Mri1 Methylthioribose-1-phosphate isomerase in Rattus norvegicus [Q5HZE4]

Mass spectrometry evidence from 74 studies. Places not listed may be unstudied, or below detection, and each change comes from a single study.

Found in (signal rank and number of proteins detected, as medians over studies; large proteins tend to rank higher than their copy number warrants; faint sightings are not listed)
INS-1 cells	no. 770 of 5000 (1 study)
oligodendrocyte precursor cells	no. 810 of 3400 (1 study)
submandibular gland	no. 990 of 4700 (1 study)
urine	no. 670 of 1900 (1 study)
spinal cord	no. 1300 of 5500 (4 studies, 1300 to 2600)
lateral septum	no. 1100 of 3800 (1 study)
cultured neuronal cells	no. 1400 of 6300 (1 study)
PC12 cells	no. 1100 of 3600 (3 studies, 360 to 1100)
heart left ventricle	no. 1000 of 3400 (3 studies, 590 to 1500)
ovary	no. 900 of 2400 (1 study)
kidney	no. 1300 of 5100 (5 studies, 1200 to 1600)
cortical neurons	no. 1300 of 4700 (1 study)
ependymal cells	no. 630 of 1100 (1 study)
medial amygdala	no. 1300 of 4500 (1 study)
INS-1E cells	no. 2100 of 10000 (1 study)
right atrium	no. 1600 of 5700 (1 study)
INS-1 832/13 cells	no. 1200 of 3200 (1 study)
kidney tubules	no. 1600 of 5900 (1 study)
neurointermediate lobe of pituitary	no. 1800 of 7400 (2 studies, 1400 to 2300)
hippocampus	no. 1500 of 4800 (7 studies, 1200 to 2200)
lung	no. 1600 of 5100 (3 studies, 1200 to 1700)
left atrium	no. 1700 of 5600 (1 study)
frontal cortex	no. 1800 of 5800 (2 studies, 1300 to 2200)
right ventricle	no. 1700 of 5300 (1 study)
liver	no. 1400 of 3500 (9 studies, middle half 980 to 1400)
heart ventricle	no. 1100 of 2100 (1 study)
skeletal muscle	no. 1400 of 3400 (1 study)
left ventricle	no. 1800 of 5400 (1 study)
thymus	no. 1500 of 3800 (1 study)
heart primordium	no. 2100 of 7200 (1 study)
cerebellum molecular layer	no. 1800 of 5100 (1 study)
colon	no. 1100 of 1800 (1 study)
neocortex	no. 1500 of 3300 (1 study)
medial prefrontal cortex	no. 1700 of 4500 (1 study)
bone marrow mesenchymal stromal cells	no. 2200 of 7300 (1 study)
primitive heart tube	no. 2200 of 7100 (1 study)
trigeminal ganglion	no. 1800 of 4800 (1 study)
testis	no. 2100 of 5600 (1 study)
spleen	no. 1500 of 2600 (1 study)
nucleus accumbens	no. 2300 of 5900 (2 studies, 2200 to 2300)
brain	no. 1700 of 3300 (8 studies, middle half 1400 to 1900)
heart	no. 2100 of 4600 (5 studies, 1500 to 2600)
cerebellar white matter	no. 2200 of 4900 (1 study)
cardiomyocytes	no. 2100 of 4200 (2 studies, 2000 to 2200)
prostate	no. 2100 of 3900 (1 study)
glomerulus	no. 2600 of 6200 (1 study)
RCS cells	no. 2000 of 3400 (1 study)
cerebral cortex	no. 2300 of 3900 (1 study)
spermatids	no. 2500 of 4200 (1 study)
astrocytes	no. 2400 of 3700 (1 study)
spermatocytes	no. 2700 of 4300 (1 study)
Sertoli cells	no. 2900 of 4400 (1 study)
NR8383 cells	no. 3700 of 6000 (1 study)

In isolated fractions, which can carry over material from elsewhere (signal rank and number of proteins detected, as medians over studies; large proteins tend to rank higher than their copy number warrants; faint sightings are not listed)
PC12 cells, culture medium	no. 480 of 1900 (1 study)
INS-1E cells, cytoplasm	no. 1000 of 6800 (1 study)

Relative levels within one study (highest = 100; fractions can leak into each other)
kidney 100, skeletal muscle 64, lung 59, testis 40
tumor cell spheroids 100, microvascular fragment spheroids 68, angiotumoroids 47
fractions of INS-1E cells: cytoplasm 100, whole 35, nucleus 19, membranes 18

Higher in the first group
7-day myotubes vs undifferentiated myoblasts [membrane-enriched fraction of rat L6 myoblast cell line differentiated into myotubes]: 1.7-fold (n=3)

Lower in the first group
angiotumoroid (tumor cells plus microvascular fragments) vs tumor cell spheroid [angiotumoroids of primary rat breast tumor cells co-cultured with adipose-derived microvascular fragments in low-attachment culture vs spheroids of primary rat breast tumor cells grown in low-attachment culture]: 2.1-fold (n=4)
bile acid diet (1% w/w, 10 days) vs control diet [colonic epithelial cells isolated from male Wistar Munich rats]: 1.3-fold (n=5)

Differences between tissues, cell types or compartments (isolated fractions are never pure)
cytoplasm vs total lysate [Rattus norvegicus INS-1E cells]: 2.2-fold higher (n=3)
membrane fraction vs total lysate [Rattus norvegicus INS-1E cells]: 2.4-fold lower (n=3)
nucleus vs total lysate [Rattus norvegicus INS-1E cells]: 2-fold lower (n=3)
tubules vs glomeruli, after ex vivo perifusion [Rattus norvegicus]: 3-fold higher (n=3)
lung vs kidney [Rattus norvegicus]: 1.8-fold lower (n=4)
testis vs kidney [Rattus norvegicus]: 2.4-fold lower (n=4)